== N-Oleoylserine ==

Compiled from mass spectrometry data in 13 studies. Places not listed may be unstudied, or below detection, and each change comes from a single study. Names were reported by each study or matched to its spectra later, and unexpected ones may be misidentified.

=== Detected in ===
* blood plasma (Homo sapiens)	7 studies
* skeletal muscle (Bos taurus)	1 study
* blood serum (Homo sapiens)	1 study
* blood serum (Homo sapiens with Plasmodium falciparum)	1 study
* fallopian tube epithelial cells (Homo sapiens)	1 study
* ovarian cancer cells (Homo sapiens)	1 study
* blood serum (Mus musculus)	1 study
* colon mucosa (Mus musculus)	1 study
* stomach contents (Mus musculus)	1 study
* proximal small intestine contents (Mus musculus)	1 study
* mid small intestine contents (Mus musculus)	1 study
* distal small intestine contents (Mus musculus)	1 study
* cecal contents (Mus musculus)	1 study
* colon contents (Mus musculus)	1 study
* feces (microbial community with Homo sapiens)	1 study

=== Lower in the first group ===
* week 2 vs week 1 after diagnosis, in stool of people with primary Clostridioides difficile infection: 2.4-fold (n=46)
* week 4 vs week 1 after diagnosis, in stool of people with primary Clostridioides difficile infection: 1.8-fold (n=36)